## NFKB inhibitor epsilon (NFKBIE), Sus scrofa

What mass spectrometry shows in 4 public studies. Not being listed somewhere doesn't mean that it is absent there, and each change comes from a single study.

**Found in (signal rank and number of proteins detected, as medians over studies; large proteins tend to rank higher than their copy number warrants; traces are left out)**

• lung: rank 2800 of 4600 (1 study)
• right atrium: rank 3100 of 5200 (1 study)
• right ventricle: rank 3200 of 5000 (1 study)
• anterior pituitary cells: rank 3900 of 6400 (1 study)
• pancreatic ductal organoids: rank 5600 of 8300 (1 study)